Danio rerio eif4a3 (Eukaryotic initiation factor 4A-III)

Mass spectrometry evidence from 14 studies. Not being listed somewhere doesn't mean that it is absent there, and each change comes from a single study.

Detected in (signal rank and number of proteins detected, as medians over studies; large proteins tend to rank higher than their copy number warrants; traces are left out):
- gastrointestinal tract | no. 54 of 1700 (1 study)
- brain | no. 110 of 800 (1 study)
- PAC2 cells | no. 370 of 6400 (1 study)
- liver | no. 420 of 5200 (1 study)
- retina | no. 240 of 1300 (1 study)
- larva | no. 560 of 6000 (1 study)
- larval trunk | no. 920 of 5700 (1 study)
- atrium | no. 950 of 5300 (1 study)
- endothelial cells | no. 580 of 2000 (1 study)
- embryo | no. 1000 of 5700 (2 studies, 220 to 1800)
- ventricle | no. 990 of 5000 (1 study)
- testis | no. 660 of 1100 (1 study)
- sperm | no. 1500 of 4700 (1 study)

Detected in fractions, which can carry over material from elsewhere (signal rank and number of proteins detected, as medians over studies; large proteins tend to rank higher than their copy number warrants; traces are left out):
- lens, cortex | no. 440 of 1600 (1 study)

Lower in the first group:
- day 28 (late stationary phase) vs day 4 (early exponential phase) [zebrafish PAC2 embryonic cell line cultured cells]: 1.6× (n=3)